**Proteins in glycosaminoglycan-glycopeptide enrichments from human urine**

Proteoglycans and their glycosaminoglycan-bearing peptides were enriched from pooled human morning urine by strong anion-exchange chromatography, before and after trypsin digestion. The enriched material was then partly or fully trimmed with chondroitinase ABC, which cuts chondroitin sulfate chains, or treated with heparinases, which cut heparan sulfate. Chondroitin sulfate proteoglycans carry long sulfated sugar chains that bind many protein ligands, and this workflow was built to read those chains while they are still attached to their core-protein sites. The list pools all of these preparations.

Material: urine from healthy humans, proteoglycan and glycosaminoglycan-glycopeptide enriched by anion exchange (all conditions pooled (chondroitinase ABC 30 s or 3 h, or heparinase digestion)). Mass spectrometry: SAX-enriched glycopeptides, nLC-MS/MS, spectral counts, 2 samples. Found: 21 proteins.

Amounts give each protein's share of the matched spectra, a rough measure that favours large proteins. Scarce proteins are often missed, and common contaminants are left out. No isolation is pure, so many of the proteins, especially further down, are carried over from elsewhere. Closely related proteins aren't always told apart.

Gene	Protein	Amount (ppm)
AMBP	Protein AMBP	280000
UMOD	Uromodulin	220000
ALB	Albumin	150000
SPP1	Osteopontin	60000
KNG1	Kininogen-1	32000
HSPG2	Basement membrane-specific heparan sulfate proteoglycan core protein	20000
SERPINA5	Plasma serine protease inhibitor	19000
PTGDS	Prostaglandin-H2 D-isomerase	17000
CHGB	Secretogranin-1	14000
KLK1	Kallikrein-1	13000
S100A9	Protein S100-A9	10000
APCS	Serum amyloid P-component	9300
P0DOX5	Immunoglobulin gamma-1 heavy chain	9300
CD59	CD59 glycoprotein	9300
TFF2	Trefoil factor 2	9300
IGHG2	Immunoglobulin heavy constant gamma 2	6900
LGALS3BP	Galectin-3-binding protein	6900
WFDC2	WAP four-disulfide core domain protein 2	6900
MASP2	Mannan-binding lectin serine protease 2	5800
AMY2A	Pancreatic alpha-amylase	5800
HSP90B1	Endoplasmin	4600

Bikunin, encoded by AMBP and the best-known chondroitin sulfate proteoglycan in urine, ranks first, and the heparan sulfate proteoglycan perlecan (HSPG2) is also detected. Uromodulin and albumin, the most abundant urinary proteins, rank high, most likely as ordinary peptides carried through the anion-exchange steps. Many of the other proteins are not known proteoglycans, so appearing on this list does not show that a protein carries a glycosaminoglycan chain. Values are each protein's share of the spectra assigned in the pooled preparations, not absolute amounts.